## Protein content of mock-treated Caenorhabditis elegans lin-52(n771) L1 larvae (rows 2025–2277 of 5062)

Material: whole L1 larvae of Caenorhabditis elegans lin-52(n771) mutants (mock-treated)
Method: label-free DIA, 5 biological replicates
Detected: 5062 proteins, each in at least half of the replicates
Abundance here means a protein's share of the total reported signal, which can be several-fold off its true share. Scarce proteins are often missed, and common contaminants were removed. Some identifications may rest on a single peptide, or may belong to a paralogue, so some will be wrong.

Transmembrane protein 53 (CELE_T10B11.6) | 62 ppm
UTX (Ubiquitously transcribed TPR on X) homolog (utx-1) | 62 ppm
Mitogen-activated protein kinase (kgb-2) | 61 ppm
Peroxisomal Membrane Protein related (pmp-2) | 61 ppm
Neuropeptide-Like Protein (C04E6.13) | 61 ppm
Small Nuclear RibonucleoProtein homolog (snrp-27) | 61 ppm
Downstream Of DAF-16 (Regulated by DAF-16) (dod-24) | 61 ppm
Calcineurin-like EF-Hand Protein Family member (chpf-1) | 61 ppm
Growth-regulating factor (CELE_ZK470.2) | 61 ppm
MSH (MutS Homolog) family (msh-6) | 61 ppm
C-type LECtin (clec-17) | 61 ppm
G Protein, Alpha subunit (gpa-17) | 61 ppm
Ras-related protein rab-39 (rab-39) | 61 ppm
LiPid Depleted (lpd-6) | 61 ppm
UBiquitin Conjugating enzyme (ubc-6) | 61 ppm
BTAF (TBP-associated factor) homolog (btf-1) | 61 ppm
CUB-like domain-containing protein (CELE_K08D8.6) | 61 ppm
Transcription initiation factor TFIID subunit 9 (taf-9) | 61 ppm
IMportin Beta family (imb-2) | 61 ppm
Exosome complex component RRP4 homolog (exos-2) | 61 ppm
HAlF transporter (PGP related) (haf-3) | 61 ppm
Prion-like-(Q/N-rich)-domain-bearing protein (pqn-53) | 61 ppm
Lipase (lipl-7) | 61 ppm
DOMON domain-containing protein (CELE_F41D9.2) | 60 ppm
WD repeat-containing protein 55 (3E324) | 60 ppm
UDP-GlucuronosylTransferase (ugt-28) | 60 ppm
RRM domain-containing protein (CELE_Y57G11C.9) | 60 ppm
CYtochrome P450 family (cyp-29a2) | 60 ppm
Nuclear Hormone Receptor family (nhr-140) | 60 ppm
Rap guanine nucleotide exchange factor (pxf-1) | 60 ppm
RING-type domain-containing protein (C28G1.5) | 60 ppm
Papilin (mlt-11) | 60 ppm
N-alpha-acetyltransferase 40 (CELE_Y38A10A.7) | 60 ppm
DPPIV_N domain-containing protein (tag-10) | 60 ppm
YIP1-Interacting Factor homolog (yif-1) | 60 ppm
Coiled-coil domain-containing protein 86 (CELE_Y40B1B.7) | 60 ppm
FAM192A/Fyv6 N-terminal domain-containing protein (C25A1.1) | 60 ppm
Zinc MetalloProtease (zmp-4) | 60 ppm
Uncharacterized protein (CELE_F10E7.6) | 60 ppm
A-to-I RNA editing regulator adr-1 (adr-1) | 60 ppm
polyribonucleotide nucleotidyltransferase (BE0003N10.1) | 60 ppm
Secreted protein (CELE_T11B7.5) | 60 ppm
C.Elegans Chromodomain protein (cec-7) | 60 ppm
Vertebrate proteoglycan TESTican homolog (test-1) | 60 ppm
SCAVenger receptor (CD36 family) related (scav-3) | 60 ppm
Downstream Of DAF-16 (Regulated by DAF-16) (dod-17) | 60 ppm
Large ribosomal subunit protein mL62 (CELE_R02F2.9) | 60 ppm
SNF2 N-terminal domain-containing protein (CELE_M04C3.1) | 60 ppm
C2H2-type domain-containing protein (CELE_F33H1.4) | 60 ppm
Prion-like-(Q/N-rich)-domain-bearing protein (pqn-39) | 60 ppm
Phospholipid scramblase (C27B7.2) | 60 ppm
CMP/dCMP-type deaminase domain-containing protein (CELE_Y48A6B.7) | 60 ppm
SLC (SoLute Carrier) homolog (slc-25a21) | 59 ppm
Carboxylic ester hydrolase (CELE_K07C11.4) | 59 ppm
GOLGi associated coiled-coil protein homolog (golg-2) | 59 ppm
PARP-type domain-containing protein (CELE_K07C5.3) | 59 ppm
ANK_REP_REGION domain-containing protein (CELE_R31.2) | 59 ppm
Piwi-like protein (prg-1) | 59 ppm
Uncharacterized protein (CELE_W01F3.2) | 59 ppm
GEX Interacting protein (gei-4) | 59 ppm
Zinc finger protein lsy-2 (lsy-2) | 59 ppm
GLoBin related (glb-17) | 59 ppm
MOSC domain-containing protein (CELE_F53E10.1) | 59 ppm
RNA-binding S4 domain-containing protein (C47B2.9) | 59 ppm
LIPaSe related (lips-10) | 59 ppm
INTegrator complex Subunit homolog (CELE_Y48G10A.4) | 59 ppm
TPX2 (Targeting Protein for Xenopus Klp2)-Like (tpxl-1) | 59 ppm
DNA replication licensing factor mcm-4 (mcm-4) | 59 ppm
Heterodimeric GTPase Activating Protein subunit (hgap-2) | 59 ppm
Mitochondrial Ribosomal Protein, Large (mrpl-38) | 59 ppm
ENdoSulfine Alpha (ensa-1) | 59 ppm
DNA/pantothenate metabolism flavoprotein C-terminal domain-containing protein (CELE_Y71H2AM.6) | 59 ppm
NADH dehydrogenase [ubiquinone] 1 alpha subcomplex subunit 12 (CELE_Y116A8C.30) | 59 ppm
TASPase homolog (CELE_K01G5.9) | 59 ppm
Transcription factor atf-7 (atf-7) | 58 ppm
Chromobox protein homolog hpl-1 (hpl-1) | 58 ppm
DNA-directed RNA polymerase III subunit RPC3 (let-611) | 58 ppm
WaRThog (Hedgehog-like family) (wrt-10) | 58 ppm
ADF-H domain-containing protein (CELE_Y50D7A.10) | 58 ppm
Galectin (C53D6.7) | 58 ppm
DeHydrogenases, Short chain (dhs-29) | 58 ppm
Protein Up-regulated in Daf-2(Gf) (pud-4) | 58 ppm
TEP (ThiolEster containing Protein) (tep-1) | 58 ppm
Cullin-3 (cul-3) | 58 ppm
Protein transport protein sec16 (CELE_F13B9.1) | 58 ppm
B-box type zinc finger protein ncl-1 (ncl-1) | 58 ppm
Serine or cysteine protease inhibitor (srp-3) | 58 ppm
Exosome complex component 10 homolog (crn-3) | 58 ppm
Polyadenylation and cleavage factor homolog 11 (pcf-11) | 58 ppm
Bms1-type G domain-containing protein (CELE_Y61A9LA.10) | 58 ppm
Phenazine biosynthesis-like domain-containing protein (CELE_T04A11.2) | 58 ppm
Zinc Finger Protein (zfp-3) | 58 ppm
SUPpressor (sup-12) | 57 ppm
Flavin-containing monooxygenase (fmo-1) | 57 ppm
ER membrane protein complex subunit 4 (perm-3) | 57 ppm
Sodium: Neurotransmitter symporter Family (snf-1) | 57 ppm
protein-disulfide reductase (CELE_Y52E8A.3) | 57 ppm
Guanosine-3',5'-bis(diphosphate) 3'-pyrophosphohydrolase MESH1 (CELE_ZK909.3) | 57 ppm
CARD domain-containing protein (CELE_Y116F11A.6) | 57 ppm
Multidrug resistance-associated protein 1 (mrp-4) | 57 ppm
LiPocalin-Related protein (lpr-4) | 57 ppm
SKp1 Related (Ubiquitin ligase complex component) (skr-4) | 57 ppm
SUPpressor (sup-36) | 57 ppm
DNA-directed RNA polymerase subunit (rpc-1) | 57 ppm
Max-like protein 1 (mxl-1) | 57 ppm
RNA helicase (C46F11.4) | 57 ppm
Telomere_reg-2 domain-containing protein (CELE_F55A12.5) | 56 ppm
3-ketosteroid oxygenase (daf-9) | 56 ppm
Alpha-catulin (ctn-1) | 56 ppm
CREB homolog crh-1 (crh-1) | 56 ppm
Cytochrome OXidase assembly protein (cox-15) | 56 ppm
Ubiquitin Specific Protease (usp-39) | 56 ppm
Sulfhydryl oxidase (CELE_F35G2.1) | 56 ppm
TPM domain-containing protein (CELE_F15B9.10) | 56 ppm
GIT1 (Mammalian G protein-coupled receptor kinase InTeractor 1) homolog (git-1) | 56 ppm
DeHydrogenases, Short chain (dhs-20) | 56 ppm
C-type LECtin (clec-51) | 56 ppm
TransThyretin-Related family domain (ttr-35) | 56 ppm
Kinesin-like protein unc-104 (unc-104) | 56 ppm
Neuropeptide-Like Protein (nlp-47) | 56 ppm
Endoplasmic reticulum transmembrane protein (4D656) | 56 ppm
PON (Paraoxonase) and MEC-6 Like (poml-3) | 56 ppm
Sema domain-containing protein (plx-1) | 56 ppm
SS18 N-terminal domain-containing protein (CELE_ZK973.9) | 56 ppm
Conserved oligomeric Golgi complex subunit 1 (cogc-1) | 56 ppm
DNA-directed RNA polymerase III subunit (CELE_Y47G6A.9) | 56 ppm
Galactokinase (tag-96) | 55 ppm
TRansport Protein Particle (trpp-4) | 55 ppm
TransThyretin-Related family domain (ttr-26) | 55 ppm
CU (Copper) ATPase (cua-1) | 55 ppm
UBR E3 ubiquitin ligase homolog (ubr-5) | 55 ppm
TEStin (Human testis-derived transcript) homolog (tes-1) | 55 ppm
Protein Skeletor (CELE_F20D1.3) | 55 ppm
DR1 (One) transcription factor family (dro-1) | 55 ppm
Choline Kinase B (ckb-4) | 55 ppm
Lipoprotein (CELE_Y71H2B.4) | 55 ppm
THO Complex (Transcription factor/nuclear export) subunit (thoc-1) | 55 ppm
DNaJ domain (Prokaryotic heat shock protein) (dnj-27) | 55 ppm
Lysosomal cobalamin transporter (CELE_Y87G2A.13) | 55 ppm
RNA Polymerase II (B) subunit (rpb-12) | 55 ppm
Uncharacterized protein (CELE_T23F4.2) | 55 ppm
DeHydrogenases, Short chain (C55A6.3) | 55 ppm
THO complex subunit 7 homolog (B0513.2) | 55 ppm
GTPase-activating protein pac-1 (pac-1) | 55 ppm
Raptor N-terminal CASPase-like domain-containing protein (daf-15) | 55 ppm
E2F-like (Mammalian transcription factor) (efl-1) | 55 ppm
Nuclear Hormone Receptor family (nhr-119) | 55 ppm
Vacuolar-sorting protein SNF8 (vps-22) | 55 ppm
Strictosidine synthase conserved region domain-containing protein (CELE_T12G3.4) | 55 ppm
BTB domain-containing protein (CELE_R10E4.1) | 55 ppm
Amidase domain-containing protein (CELE_Y53F4B.18) | 55 ppm
SYMpleKin cleavage and polyadenylation factor (symk-1) | 55 ppm
Diacylglycerol kinase (dgk-2) | 54 ppm
Probable cleavage and polyadenylation specificity factor subunit 1 (cpsf-1) | 54 ppm
C2H2-type domain-containing protein (lin-38) | 54 ppm
THO Complex (Transcription factor/nuclear export) subunit (thoc-3) | 54 ppm
Carboxylic ester hydrolase (B0238.1) | 54 ppm
Cleavage and Polyadenylation Specificity Factor (cpsf-3) | 54 ppm
Uncharacterized protein (B0303.7) | 54 ppm
Solute carrier family 12 member 9 (CELE_T04B8.5) | 54 ppm
SWI/SNF nucleosome remodeling complex component (swsn-9) | 54 ppm
DUF4105 domain-containing protein (CELE_W10G11.19) | 54 ppm
EthanolaminePhosphoTransferase 1 homolog (CELE_F54D7.2) | 54 ppm
Small, acid-soluble spore protein gamma-type (CELE_F54B8.4) | 54 ppm
Vertebrate Pre-mRNA Processing Factor (prpf-4) | 54 ppm
DUF5683 domain-containing protein (C29G2.3) | 54 ppm
BAI1-associated protein 3 (CELE_F54G2.1) | 54 ppm
FHA domain-containing protein (C32E8.5) | 54 ppm
Eukaryotic Initiation Factor (eif-2d) | 54 ppm
EF-hand domain-containing protein (CELE_F43B10.1) | 54 ppm
Calponin-homology (CH) domain-containing protein (CELE_T15B12.1) | 54 ppm
Zrt (ZRT), Irt-(IRT-) like Protein Transporter (zipt-11) | 54 ppm
Small Nuclear RNA (snRNA) Associated protein (sna-1) | 54 ppm
Caffeine Induced Death (S. pombe Cid) homolog (cid-1) | 54 ppm
RNP (RRM RNA binding domain) containing (rnp-2) | 54 ppm
TPR_REGION domain-containing protein (CELE_T19A5.1) | 54 ppm
MATH domain-containing protein (CELE_Y59A8B.12) | 54 ppm
Elongator complex protein 1 (elpc-1) | 54 ppm
Restriction endonuclease (CELE_F58F9.3) | 54 ppm
Strictosidine synthase conserved region domain-containing protein (CELE_F57C2.5) | 54 ppm
Seryl Amino-acyl tRNA Synthetase (sars-2) | 54 ppm
Auxilin (dnj-25) | 54 ppm
Probable FAD synthase (flad-1) | 54 ppm
UDP-glucuronosyltransferase (ugt-62) | 53 ppm
WAVE (Actin cytoskeleton modulator) homolog (wve-1) | 53 ppm
ATP-dependent RNA helicase DDX1 (CELE_Y55F3BR.1) | 53 ppm
Acid Alpha Glucosidase Relate (aagr-1) | 53 ppm
Phosphorylated adapter RNA export protein (CELE_Y71H2B.2) | 53 ppm
3'-5' exonuclease domain-containing protein (CELE_Y57A10A.13) | 53 ppm
GSKIP domain-containing protein (CELE_T24H7.3) | 53 ppm
NADH:flavin oxidoreductase/NADH oxidase N-terminal domain-containing protein (CELE_W06H8.2) | 53 ppm
THO complex subunit 2 (CELE_T21B10.3) | 53 ppm
Related to yeast Vacuolar Protein Sorting factor (vps-60) | 53 ppm
K Homology domain-containing protein (CELE_M01A10.1) | 53 ppm
TFG domain-containing protein (B0205.8) | 53 ppm
START domain-containing protein 10 (CELE_T28D6.7) | 53 ppm
ParaPleGiN AAA protease family (ppgn-1) | 53 ppm
Glutaredoxin domain-containing protein (CELE_F26F4.9) | 53 ppm
HID-1 (hid-1) | 53 ppm
MTTase N-terminal domain-containing protein (CELE_Y92H12BL.4) | 53 ppm
DUF7622 domain-containing protein (CELE_F44D12.2) | 53 ppm
Aminopeptidase P N-terminal domain-containing protein (CELE_R119.2) | 53 ppm
Steroidogenic acute regulatory-like protein 1 (strl-1) | 53 ppm
LysM Domain (Peptidoglycan binding) protein (lmd-3) | 53 ppm
Piwi-like protein (ppw-1) | 53 ppm
Cleft lip and palate transmembrane protein 1 homolog (CELE_R166.2) | 53 ppm
Sorting nexin lst-4 (lst-4) | 52 ppm
Splicing factor YJU2 (CELE_F37C12.1) | 52 ppm
Acyl-coenzyme A oxidase (acox-1.6) | 52 ppm
Protein Kinase N (PKN) homolog (pkn-1) | 52 ppm
Pol II C-terminal Interaction Domain Suppressor (cids-2) | 52 ppm
D-lactate dehydrogenase (cytochrome) (CELE_F32D8.12) | 52 ppm
AMP-Activated protein Kinase Gamma subunit (aakg-2) | 52 ppm
Flavoprotein domain-containing protein (CELE_F25H9.6) | 52 ppm
Putative low density lipoprotein receptor associated protein (37.4 kD) (5N226) | 52 ppm
C2 domain-containing protein (CELE_R11G1.6) | 52 ppm
SPONdin (Extracellular matrix glycoprotein) family (spon-1) | 52 ppm
TeTratriCopeptide repeat domain protein related (ttc-37) | 52 ppm
MVB (Yeast MultiVesicular Body sorting factor) related (mvb-12) | 52 ppm
Tryptophan synthase beta chain-like PALP domain-containing protein (CELE_F01D4.8) | 52 ppm
EF-hand domain-containing protein (CELE_T04F3.4) | 52 ppm
L antigen family member 3 (CELE_F59A2.5) | 52 ppm
Argonaute protein wago-1 (wago-1) | 52 ppm
DUF19 domain-containing protein (CELE_F41E6.12) | 52 ppm
Retinoblastoma Binding Protein Like (rbpl-1) | 52 ppm
I Kappa B homolog (ikb-1) | 52 ppm
LSM Sm-like protein (lsm-1) | 52 ppm
Protein tincar (CELE_K09F5.6) | 52 ppm
FAR (Factor ARrest) Like (farl-11) | 52 ppm
Intracellular phospholipase A1 (ipla-1) | 52 ppm
E3 ubiquitin-protein ligase wwp-1 (wwp-1) | 52 ppm
Fungal lipase-type domain-containing protein (CELE_Y54G2A.45) | 52 ppm
InCenP homolog (icp-1) | 52 ppm
Inositol polyphosphate-4-phosphatase (CELE_R01H10.7) | 52 ppm
DNaJ domain (Prokaryotic heat shock protein) (dnj-23) | 52 ppm
NadR/Ttd14 AAA domain-containing protein (unc-132) | 52 ppm
EGF-like domain-containing protein (CELE_F40A3.2) | 52 ppm
Gamma-glutamylcyclotransferase family protein (CELE_F42A10.9) | 51 ppm
DeHydrogenases, Short chain (dhs-11) | 51 ppm
Protein containing ALS2cr12 (ALS2CR12) domain (pals-38) | 51 ppm
OTUBain deubiquitylating protease homolog (otub-3) | 51 ppm
Early ELOngation arrest (CELE_Y67D2.7) | 51 ppm
RAP domain-containing protein (B0564.7) | 51 ppm
NADPH:adrenodoxin oxidoreductase, mitochondrial (CELE_Y62E10A.6) | 51 ppm
DNA/RNA-binding protein Alba-like domain-containing protein (CELE_ZK632.14) | 51 ppm
Clip domain-containing protein (CELE_F18E9.3) | 51 ppm
Decapping nuclease (CELE_M01G12.9) | 51 ppm
Dicer Related Helicase (drh-3) | 51 ppm
HIstone Nuclear Factor p (P) homolog (hinf-1) | 51 ppm
Tudor domain-containing protein (ekl-1) | 51 ppm
Choline/carnitine acyltransferase domain-containing protein (B0395.3) | 51 ppm
Solute carrier organic anion transporter family member (CELE_Y32F6B.1) | 51 ppm
THO complex subunit 5 (CELE_Y32H12A.2) | 51 ppm